# Lipids of the pons in 3-week-old C57BL/6N mice (positive-mode LC-MS) (1 to 316 of 633)

The pons, part of the brainstem rich in myelinated fibre tracts, was dissected from saline-perfused male and female C57BL/6NCrl mice at 3 weeks of age, around weaning. Lipids were extracted with methanol and methyl tert-butyl ether and analysed by reversed-phase LC-MS in positive ion mode. Myelination is well under way in the hindbrain at this age.

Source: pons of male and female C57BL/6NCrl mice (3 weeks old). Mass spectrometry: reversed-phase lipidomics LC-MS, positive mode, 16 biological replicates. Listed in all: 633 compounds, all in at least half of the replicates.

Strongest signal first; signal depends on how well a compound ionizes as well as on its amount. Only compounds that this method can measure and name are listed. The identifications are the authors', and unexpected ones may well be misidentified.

* PC 16:0_16:0
* PC 16:0_18:0
* PC 18:1_18:1
* PC 16:0_22:6
* SM 18:1;O2/18:0
* PC 16:0_16:1
* PC 18:0_22:6
* PC 18:0_20:4
* PC 14:0_16:0
* PC O-34:1 or PC P-34:0
* PE P-18:1_16:0 or PE O-18:2_16:0
* PC 18:1_22:6
* PC 18:0_20:1
* PC 18:1_20:4
* PE P-36:2 or PE O-36:3
* PC 18:1_20:1
* PC 38:2
* PC 22:0_18:1
* PE 38:6
* PC 16:0_20:3
* DG 18:0_20:4
* PC O-38:1 or PC P-38:0
* HexCer 18:1;O2/22:0
* GlcCer 42:1;O2
* PC 17:0_18:1
* PC 20:1_20:1
* PE O-18:1_22:4 or PE P-18:0_22:4
* PC 18:1_18:2
* PE P-18:1_22:4 or PE O-18:2_22:4
* PC 18:0_18:0
* SM 42:2;O2
* PC 18:0_22:4
* PC 16:0_22:4
* PE P-36:4 or PE O-36:5
* SM 42:1;O2
* PE P-18:1_20:1 or PE O-18:2_20:1
* Cholesterol
* HexCer 18:0;O2/24:1
* PC 24:0_18:1
* PC 18:1_24:1
* PC 16:0_17:1
* PC 38:3
* PC O-32:0
* HexCer 18:0;O2/22:0
* PE P-18:1_20:3 or PE O-18:2_20:3
* PC O-36:1 or PC P-36:0
* SM 40:2;O2
* PC O-34:0
* PC 20:1_20:4
* PE O-37:2 or PE P-37:1
* Cer 18:1;O2/18:0
* SHexCer 18:1;O2/24:1
* PE 36:4
* HexCer 18:1;O2/20:0
* Cer 18:1;O2/24:1
* SM 18:1;O2/16:0
* PC 18:1_20:3
* HexCer 18:0;O3/21:1;O
* PC O-36:2 or PC P-36:1
* SM 40:0;O2
* HexCer 18:1;O2/26:5
* PC 15:0_16:0
* PC 16:0_22:0
* HexCer 18:2;O2/24:1
* PC 42:7
* PC P-32:0 or PC O-32:1
* PC O-32:1 or PC P-32:0
* PC 16:0_22:5
* LPC 16:0
* HexCer 18:1;O2/23:0
* PS 18:0_22:4
* PE P-18:1_20:2 or PE O-18:2_20:2
* PC 22:0_18:2
* PC 36:1
* PE 18:0_20:3
* PE P-18:1_22:1 or PE O-18:2_22:1
* HexCer 18:0;O2/18:0
* SM 18:1;O2/23:0
* SHexCer 18:1;O2/24:0
* SM 42:0;O2
* PC O-36:4 or PC P-36:3
* Cer 42:1;O2
* DG 18:1_20:4
* PC 22:6_22:6
* PE O-41:7 or PE P-41:6
* HexCer 18:1;O2/26:1
* PC 20:0_20:4
* PC 24:0_20:4
* PC 24:0_18:2
* PC 22:1_18:2
* PC 37:2
* DG 18:0_18:1
* PC 18:0_22:5
* PC 37:1
* PC 16:0_24:4
* PI 40:6
* Cer 20:1;O2/18:0
* HexCer 18:0;O2/22:1
* Cer 18:0;O2/22:0
* PE 18:1_20:3
* HexCer 18:1;O2/24:0
* PE P-40:1 or PE O-40:2
* PC 17:0_20:4
* PC 22:0_20:4
* PC 17:0_22:6
* PE P-38:0 or PE O-38:1
* HexCer 18:1;O2/25:0
* DG 16:0_20:4
* PE P-36:3 or PE O-36:4
* PC O-30:0
* PC 17:1_18:1
* HexCer 18:0;O2/23:0
* PC 35:0
* DG 16:0_18:1
* PE 18:1_18:2
* PC 38:1
* HexCer 18:1;O2/18:0
* PS 40:1
* PC 20:2_20:4
* PC 24:1_18:2
* PC 18:0_24:4
* LPC 18:1
* PC 24:1_20:4
* PC 18:0_20:3
* PE 44:12
* PC 14:0_14:0
* PC 22:1_20:4
* PC 21:0_18:1
* PI 34:0
* PC 16:0_24:0
* PC 20:4_22:6
* PE O-40:10 or PE P-40:9
* PE P-16:0_16:1
* Cer 40:1;O2
* PE O-37:1 or PE P-37:0
* PE O-39:5 or PE P-39:4
* SHexCer 18:1;O2/22:0
* PC O-34:2 or PC P-34:1
* PE O-38:6 or PE P-38:5
* SM 38:0;O2
* PC 20:4_20:4
* HexCer 18:0;O2/20:0
* PC 38:4
* DG 34:1
* HexCer 37:0;O3
* HexCer 19:1;O2/24:1
* PC 40:3
* PC 44:2
* PC 16:0_17:0
* HexCer d41:2
* HexCer 18:1;O2/24:1
* PC O-38:5 or PC P-38:4
* PC 41:2
* PI 38:4
* PC O-36:0
* TG 16:0_18:0_18:1
* PE 16:1_18:1
* DG 18:1_18:1
* Cer 18:1;O2/24:0
* DG 16:0_22:6
* PE P-16:0_24:4 or PE O-16:1_24:4
* DG 18:0_20:3
* SM 36:1;O2
* PE 42:7
* PC 23:0_18:1
* Cer 41:1;O2
* PC 26:1_20:4
* PS 38:2
* SHexCer 18:1;O2/24:0;O
* TG 16:0_18:1_18:1
* PC O-39:7 or PC P-39:6
* TG 16:0_16:0_18:1
* PE 16:0_20:3
* Cer 18:2;O2/18:0
* PC O-38:2 or PC P-38:1
* HexCer 18:1;O2/22:1
* PS 40:2
* PC 37:0
* PE P-20:0_20:4 or PE O-20:1_20:4
* TG 16:0_18:1_22:6
* PE P-18:1_22:5 or PE O-18:2_22:5
* PC O-38:4 or PC P-38:3
* HexCer 18:1;O2/26:0
* DG 18:1_20:1
* CAR 18:0
* Cer 18:2;O2/24:1
* HexCer 18:0;O2/24:0
* PC 18:2_20:4
* PE O-18:2_20:4 or PE P-18:1_20:4
* PC 39:2
* PC 42:6
* TG 16:0_18:0_22:6
* PC O-36:3 or PC P-36:2
* SM 36:2;O3
* PE P-37:1 or PE O-37:2
* SM 44:2;O2
* DG 18:0_22:6
* SHexCer 18:1;O2/24:2
* HexCer 18:1;O2/16:0
* TG 16:0_16:0_22:6
* PC 18:0_24:6
* SM 40:0;O3
* TG 50:0
* DG 18:0_20:1
* PE O-39:1 or PE P-39:0
* PC 14:0_16:1
* PC 36:0
* PC 16:1_22:6
* SHexCer 18:0;O2/24:1
* SM 18:0;O2/23:0
* TG 16:0_22:6_22:6
* PC O-40:7 or PC P-40:6
* PE P-38:5 or PE O-38:6
* PC 18:2_18:2
* PE P-40:3 or PE O-40:4
* DG 18:0_18:2
* PC 42:5
* HexCer 18:2;O2/22:0
* PC P-38:4 or PC O-38:5
* PC 44:1
* PE O-41:4 or PE P-41:3
* SM 34:0;O2
* CAR 14:0
* PE 19:0_18:1
* HexCer 18:0;O2/24:2
* PC 16:1_20:4
* DG 24:0_18:1
* SM 42:1;O3
* SM 39:1;O2
* PE O-40:6 or PE O-40:7
* SM 43:2;O2
* PC 16:0_18:3
* PE 17:0_18:1
* SM 42:0;O3
* TG 18:0_18:1_18:1
* TG 14:0_16:0_18:0
* PE 16:0_22:5
* PS 38:5
* PC O-36:6 or PC P-36:5
* SHexCer 18:1;O2/24:1;O
* SM 38:0;O3
* PC O-38:3 or PC P-38:2
* PE P-18:1_24:1 or PE O-18:2_24:1
* SHexCer 18:1;O2/22:1
* PS 42:2
* TG 16:0_18:0_20:1
* PC 38:5
* PE O-33:1 or PE P-33:0
* PE O-42:9 or PE P-42:8
* PC 32:2
* SHexCer 18:0;O2/24:0
* PS 38:3
* LPE 18:0
* PE 17:0_20:4
* PC 22:0_20:3
* PC 34:0
* DG 16:0_20:3
* DG 18:0_22:4
* PC 36:2
* DG 22:0_18:1
* PC P-38:5 or PC O-38:6
* PE P-18:0_24:5 or PE O-18:1_24:5
* Cer 18:1;O2/22:0
* SM 43:1;O2
* PS 42:1
* PI-Cer d35:0;O
* PE 42:5
* PC 41:6
* PE O-35:2 or PE P-35:1
* PC 44:7
* DG 20:1_20:4
* Sphingosine
* TG 18:0_18:1_18:2
* DG 18:1_22:1
* TG 18:0_18:1_22:6
* DG 18:1_24:1
* SM 18:2;O2/20:0
* PC 35:2
* HexCer d42:3
* DG 20:0_20:4
* PC 42:9
* PC O-40:4 or PC P-40:3
* PE P-39:1 or PE O-39:2
* LPC 24:0
* DG 16:0_18:2
* PC O-42:4 or PC P-42:3
* PE 42:10
* DG 18:1_18:2
* SHexCer 18:1;O2/23:0
* HexCer 17:1;O3/24:0;O
* PC 36:5
* HexCer 18:2;O2/18:0
* PC 40:7
* PC 42:4
* PE 16:1_20:4
* PE 41:6
* PC 39:5
* PE 40:3
* PC P-34:2 or PC O-34:3
* PE 40:7
* TG 16:0_18:1_18:2
* PG 18:2_18:2
* PC 44:3
* PE 44:11
* Cer 18:0;O2/24:1
* PE 40:6
* PE 36:0
* PE 21:1
* DG 16:0_16:0
* TG 18:0_22:6_22:6
* TG 16:0_16:1_18:1
* LPE O-18:1 or LPE P-18:0
* DG 16:0_18:0
* TG 16:0_18:1_20:4
* PE P-18:0_22:0 or PE O-18:1_22:0
* PC 14:0_20:4

Alongside the abundant phosphatidylcholines, hexosylceramides with very-long chains (22:0, 24:1), sulfatides (SHexCer) and ether-linked or plasmalogen PE such as PE P-18:1_16:0 are prominent; all are characteristic lipids of myelin. In brain, the hexosylceramide annotated as GlcCer is likely largely galactosylceramide, which this method does not distinguish. Long monounsaturated PC species such as PC 18:0_20:1 and PC 22:0_18:1 also rank high.